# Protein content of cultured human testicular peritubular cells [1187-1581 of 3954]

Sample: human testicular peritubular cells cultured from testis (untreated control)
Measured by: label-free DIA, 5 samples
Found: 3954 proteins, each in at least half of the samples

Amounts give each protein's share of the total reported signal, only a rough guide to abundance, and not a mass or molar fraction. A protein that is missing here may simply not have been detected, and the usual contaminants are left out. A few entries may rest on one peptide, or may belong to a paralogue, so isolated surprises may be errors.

1187. PBXIP1 | 110 ppm
1188. PRKAR2A | 110 ppm
1189. SWAP70 | 110 ppm
1190. HDAC2 | 110 ppm
1191. USP14 | 110 ppm
1192. SPNS1 | 110 ppm
1193. DNAJB11 | 110 ppm
1194. PRCP | 110 ppm
1195. INF2 | 110 ppm
1196. SKP1 | 110 ppm
1197. ARF6 | 110 ppm
1198. SCAMP4 | 110 ppm
1199. GOT1 | 110 ppm
1200. PDLIM4 | 110 ppm
1201. POR | 110 ppm
1202. TPP2 | 110 ppm
1203. EFHD2 | 110 ppm
1204. LSM8 | 110 ppm
1205. TM9SF2 | 110 ppm
1206. SLIRP | 110 ppm
1207. IAH1 | 110 ppm
1208. AKR7A2 | 110 ppm
1209. ABCF1 | 110 ppm
1210. RAP2B/RAP2C/RAP2A | 110 ppm
1211. PFDN2 | 110 ppm
1212. MFSD1 | 110 ppm
1213. NUDT21 | 110 ppm
1214. COPS4 | 110 ppm
1215. DDAH1 | 110 ppm
1216. ACO1 | 110 ppm
1217. SNRPE | 110 ppm
1218. TOMM20 | 110 ppm
1219. MMP2 | 110 ppm
1220. MBNL3/MBNL2/MBNL1 | 110 ppm
1221. CRELD2 | 110 ppm
1222. NOP56 | 110 ppm
1223. FUNDC2 | 110 ppm
1224. FKBP11 | 110 ppm
1225. NENF | 110 ppm
1226. IGF2BP2 | 110 ppm
1227. ESYT2 | 110 ppm
1228. SBDS | 110 ppm
1229. UPF1 | 110 ppm
1230. PPP1R18 | 110 ppm
1231. RDX | 110 ppm
1232. MAGED2 | 110 ppm
1233. NPC1 | 110 ppm
1234. MT-ATP8 | 110 ppm
1235. NSFL1C | 110 ppm
1236. GMPR2 | 110 ppm
1237. IPO7 | 110 ppm
1238. LPP | 110 ppm
1239. ABCE1 | 110 ppm
1240. EIF3D | 110 ppm
1241. NUP35 | 110 ppm
1242. LPIN1 | 110 ppm
1243. XPO1 | 110 ppm
1244. GART | 110 ppm
1245. SLC25A18/SLC25A22 | 110 ppm
1246. CTNND1 | 110 ppm
1247. WASF2 | 110 ppm
1248. SART3 | 110 ppm
1249. MT-ND4 | 110 ppm
1250. SNRPA1 | 110 ppm
1251. RHOG | 110 ppm
1252. PSMD12 | 110 ppm
1253. DNM1L | 110 ppm
1254. COX7C | 110 ppm
1255. CAV2 | 100 ppm
1256. RALY | 100 ppm
1257. DNM3/DNM2 | 100 ppm
1258. RAB22A/RAB31 | 100 ppm
1259. DYNC1LI1 | 100 ppm
1260. RALB/RALA | 100 ppm
1261. SDF4 | 100 ppm
1262. HMGB2 | 100 ppm
1263. SSRP1 | 100 ppm
1264. RANBP2 | 100 ppm
1265. CPT1A | 100 ppm
1266. NOP58 | 100 ppm
1267. UBAP2L | 100 ppm
1268. NDUFV1 | 100 ppm
1269. HDGFL2/HDGFL3 | 100 ppm
1270. VASN | 100 ppm
1271. GLOD4 | 100 ppm
1272. NDUFC2 | 100 ppm
1273. GPS1 | 100 ppm
1274. RRAS2 | 100 ppm
1275. SRRT | 100 ppm
1276. GMPPB | 100 ppm
1277. EIF4A3 | 100 ppm
1278. SNRPF | 100 ppm
1279. DAB2 | 100 ppm
1280. PABPN1L/PABPN1 | 100 ppm
1281. PDLIM3 | 100 ppm
1282. TMEM119 | 100 ppm
1283. SLC7A5 | 100 ppm
1284. EMC2 | 100 ppm
1285. PLSCR3 | 100 ppm
1286. LXN | 100 ppm
1287. SRP54 | 100 ppm
1288. SUGT1 | 100 ppm
1289. ATP6V1E1 | 100 ppm
1290. SF3A1 | 100 ppm
1291. HEBP2 | 100 ppm
1292. PCNP | 100 ppm
1293. EMC1 | 100 ppm
1294. RAB3A | 100 ppm
1295. UFL1 | 100 ppm
1296. G3BP2 | 100 ppm
1297. SAFB/SAFB2 | 99 ppm
1298. RETREG3 | 99 ppm
1299. GOLGB1 | 99 ppm
1300. GSDME | 99 ppm
1301. FAM114A1 | 99 ppm
1302. PDHA1 | 99 ppm
1303. HINT2 | 99 ppm
1304. RTRAF | 99 ppm
1305. AMPD2 | 98 ppm
1306. SF3B2 | 98 ppm
1307. RAP1GDS1 | 98 ppm
1308. FSTL1 | 98 ppm
1309. TCIRG1 | 98 ppm
1310. ADAM9 | 98 ppm
1311. SF3B1 | 98 ppm
1312. EIF2B3 | 98 ppm
1313. DDRGK1 | 98 ppm
1314. PPP1R7 | 97 ppm
1315. CEBPB | 97 ppm
1316. MCTS1/MCTS2 | 97 ppm
1317. TEX264 | 97 ppm
1318. MXRA7 | 97 ppm
1319. MAGT1 | 97 ppm
1320. BLVRA | 97 ppm
1321. TP53I11 | 97 ppm
1322. MACROH2A2 | 97 ppm
1323. CKAP5 | 97 ppm
1324. ZC3HAV1 | 97 ppm
1325. ARL1 | 97 ppm
1326. LIN7C | 97 ppm
1327. SAR1B | 97 ppm
1328. SCFD1 | 97 ppm
1329. ATP6V1C1 | 97 ppm
1330. CAPRIN1 | 96 ppm
1331. CPNE1 | 96 ppm
1332. SNX12 | 96 ppm
1333. EDF1 | 96 ppm
1334. SMPD1 | 96 ppm
1335. H6PD | 96 ppm
1336. ECI2 | 96 ppm
1337. PRPF31 | 96 ppm
1338. SLC44A2 | 96 ppm
1339. TBL2 | 95 ppm
1340. PCNA | 95 ppm
1341. GREM1 | 95 ppm
1342. RIC8A/RIC8B | 95 ppm
1343. NDUFA10 | 95 ppm
1344. CYC1 | 95 ppm
1345. PSMB3 | 95 ppm
1346. NUMA1 | 95 ppm
1347. EBP | 95 ppm
1348. RBM8A | 95 ppm
1349. MFGE8 | 95 ppm
1350. BCL2L13 | 94 ppm
1351. MT-ATP6 | 94 ppm
1352. OCIAD1 | 94 ppm
1353. ARL3 | 94 ppm
1354. EIF2A | 94 ppm
1355. MRC2 | 94 ppm
1356. DNAJA1 | 94 ppm
1357. PSPC1 | 94 ppm
1358. AGPAT3 | 94 ppm
1359. PAFAH1B2 | 94 ppm
1360. GRHPR | 93 ppm
1361. FARP1 | 93 ppm
1362. RCC1 | 93 ppm
1363. NDUFA8 | 93 ppm
1364. DPM1 | 93 ppm
1365. STAT3 | 93 ppm
1366. VTA1 | 92 ppm
1367. TIAL1/TIA1 | 92 ppm
1368. NHERF1 | 92 ppm
1369. PTPA | 92 ppm
1370. MAP1LC3B/MAP1LC3B2/MAP1LC3A | 92 ppm
1371. YARS2 | 91 ppm
1372. FABP5 | 91 ppm
1373. OXSR1/STK39 | 91 ppm
1374. CNN1 | 91 ppm
1375. EEF1E1 | 91 ppm
1376. DCTN4 | 91 ppm
1377. STAT2 | 91 ppm
1378. LUZP1 | 91 ppm
1379. RBX1 | 91 ppm
1380. DBI | 91 ppm
1381. NCBP1 | 91 ppm
1382. SRC/YES1/FYN | 91 ppm
1383. SP100/SP140L | 91 ppm
1384. RHOA | 91 ppm
1385. SCRN1 | 91 ppm
1386. RANGAP1 | 90 ppm
1387. NAMPT | 90 ppm
1388. CREG1 | 90 ppm
1389. KANK4/KANK2 | 90 ppm
1390. SGTA | 90 ppm
1391. ILK | 90 ppm
1392. SNX2 | 90 ppm
1393. EIF3F | 90 ppm
1394. CHMP2B | 90 ppm
1395. TECR | 90 ppm
1396. SLC30A7 | 90 ppm
1397. COPZ2 | 89 ppm
1398. EIF4G2 | 89 ppm
1399. LAMB2 | 89 ppm
1400. EPN1 | 89 ppm
1401. NDUFS2 | 89 ppm
1402. MCFD2 | 89 ppm
1403. CAD | 89 ppm
1404. CD276 | 89 ppm
1405. P3H4 | 89 ppm
1406. SNX18 | 89 ppm
1407. RAB32 | 89 ppm
1408. RUFY1 | 89 ppm
1409. GUK1 | 89 ppm
1410. RALYL | 88 ppm
1411. CCAR2 | 88 ppm
1412. GLRX | 88 ppm
1413. QKI | 88 ppm
1414. NIT2 | 88 ppm
1415. ATP2B1 | 88 ppm
1416. TRAP1 | 88 ppm
1417. GBF1 | 88 ppm
1418. GPHN | 88 ppm
1419. LARP1 | 87 ppm
1420. FUCA1 | 87 ppm
1421. SYNC | 87 ppm
1422. SNTB2 | 87 ppm
1423. SEC24C | 87 ppm
1424. MAP2K2 | 87 ppm
1425. HSPA12A | 87 ppm
1426. PUS7L | 87 ppm
1427. PHLDB1 | 87 ppm
1428. MCU | 87 ppm
1429. SLC16A3 | 87 ppm
1430. MYO1B | 87 ppm
1431. SNRPD1 | 87 ppm
1432. ACADM | 87 ppm
1433. SUCLG2 | 87 ppm
1434. IMPA1 | 87 ppm
1435. HGS | 86 ppm
1436. CSRP1 | 86 ppm
1437. UBR4 | 86 ppm
1438. VASP | 86 ppm
1439. CCDC50 | 86 ppm
1440. POLR2E | 86 ppm
1441. PAFAH1B3 | 86 ppm
1442. TIPRL | 86 ppm
1443. PSPH | 86 ppm
1444. TSPAN6 | 86 ppm
1445. PALM | 86 ppm
1446. GSTM4/GSTM5/GSTM1/… | 86 ppm
1447. TOMM70 | 86 ppm
1448. CTPS1 | 85 ppm
1449. GSS | 85 ppm
1450. ATAD3A | 85 ppm
1451. YIPF5 | 85 ppm
1452. TRIP6 | 85 ppm
1453. MTHFD2 | 85 ppm
1454. PPCS | 85 ppm
1455. MRPL10 | 85 ppm
1456. HADH | 85 ppm
1457. MTAP | 84 ppm
1458. DHX16/DHX15/DHX8 | 84 ppm
1459. SCD | 84 ppm
1460. GTF2I | 84 ppm
1461. MAP7D1 | 84 ppm
1462. ABCC1 | 84 ppm
1463. RBM12 | 84 ppm
1464. XPO7 | 84 ppm
1465. UBE2Z | 84 ppm
1466. TP53BP1 | 84 ppm
1467. PLCH1 | 84 ppm
1468. PDXK | 84 ppm
1469. LSM3 | 84 ppm
1470. PRPSAP2 | 83 ppm
1471. MRPL12 | 83 ppm
1472. COX17 | 83 ppm
1473. AIP | 83 ppm
1474. KARS1 | 83 ppm
1475. APPL1 | 83 ppm
1476. SH3KBP1 | 83 ppm
1477. SEC11A | 82 ppm
1478. BPNT1 | 82 ppm
1479. SPRYD4 | 82 ppm
1480. SEPTIN8 | 82 ppm
1481. CNTNAP4 | 82 ppm
1482. PACSIN2 | 82 ppm
1483. LRRFIP1 | 82 ppm
1484. GMPPA | 82 ppm
1485. PITRM1 | 82 ppm
1486. PTRH2 | 82 ppm
1487. MAPRE2 | 82 ppm
1488. ECH1 | 82 ppm
1489. PUM2/PUM1 | 82 ppm
1490. SLC25A4 | 81 ppm
1491. GNAI1 | 81 ppm
1492. CUL4B/CUL4A | 81 ppm
1493. UACA | 81 ppm
1494. TMEM230 | 81 ppm
1495. SRP72 | 81 ppm
1496. PUF60 | 81 ppm
1497. SIL1 | 81 ppm
1498. ERGIC3 | 81 ppm
1499. CROCC | 80 ppm
1500. GOLGA3 | 80 ppm
1501. TOP2A | 80 ppm
1502. TMA7/TMA7B | 80 ppm
1503. CDK5RAP3 | 80 ppm
1504. FKBP5 | 80 ppm
1505. ACOT4 | 80 ppm
1506. TIMP2 | 80 ppm
1507. CHMP1A | 80 ppm
1508. YTHDF3/YTHDF1/YTHDF2 | 80 ppm
1509. PAIP1 | 79 ppm
1510. CYFIP1 | 79 ppm
1511. ERAP1 | 79 ppm
1512. DFFA | 79 ppm
1513. MAT2B | 79 ppm
1514. UBQLN2 | 79 ppm
1515. TRIM25 | 79 ppm
1516. GRB2 | 79 ppm
1517. SNAP23 | 79 ppm
1518. ENOPH1 | 79 ppm
1519. LSM7 | 78 ppm
1520. TWF1 | 78 ppm
1521. TMEM30B/TMEM30A | 78 ppm
1522. DLG1 | 78 ppm
1523. POFUT2 | 78 ppm
1524. ARGLU1 | 78 ppm
1525. DNAJC3 | 78 ppm
1526. RAB14 | 77 ppm
1527. HUWE1 | 77 ppm
1528. ADAM10 | 77 ppm
1529. PSMD9 | 77 ppm
1530. TOLLIP | 77 ppm
1531. ATAD3B | 77 ppm
1532. SERPINE1 | 77 ppm
1533. SUMO1P1/SUMO1 | 77 ppm
1534. PLAA | 76 ppm
1535. PMVK | 76 ppm
1536. QSOX1 | 76 ppm
1537. EIF1B/EIF1 | 76 ppm
1538. RAB18 | 76 ppm
1539. NUP93 | 76 ppm
1540. VPS11 | 76 ppm
1541. ADO | 76 ppm
1542. C11orf68 | 76 ppm
1543. MTCH2 | 75 ppm
1544. CLCN7 | 75 ppm
1545. PIGK | 75 ppm
1546. TTYH3 | 75 ppm
1547. EIF3K | 75 ppm
1548. UFC1 | 75 ppm
1549. TMEM126A | 75 ppm
1550. PITPNB | 75 ppm
1551. OSBPL8 | 75 ppm
1552. SART1 | 75 ppm
1553. HACD3 | 75 ppm
1554. SRP68 | 75 ppm
1555. TIMM44 | 75 ppm
1556. HEG1 | 74 ppm
1557. LYPLA2 | 74 ppm
1558. UTRN | 74 ppm
1559. LAMTOR5 | 74 ppm
1560. DCTN3 | 74 ppm
1561. NDUFA9 | 74 ppm
1562. NUDCD2 | 74 ppm
1563. STAR | 73 ppm
1564. MAVS | 73 ppm
1565. KYAT3 | 73 ppm
1566. RAI14 | 73 ppm
1567. ALDH16A1 | 73 ppm
1568. SGSH | 73 ppm
1569. PFKM/PFKL | 73 ppm
1570. GPX4 | 73 ppm
1571. USP15/USP4 | 73 ppm
1572. ATXN2L | 73 ppm
1573. VAPB | 73 ppm
1574. TCOF1 | 73 ppm
1575. SPAG9 | 73 ppm
1576. MAGOHB/MAGOH | 73 ppm
1577. PYM1 | 72 ppm
1578. CTHRC1 | 72 ppm
1579. PYCR1 | 72 ppm
1580. NDUFS6 | 72 ppm
1581. SEC23IP | 72 ppm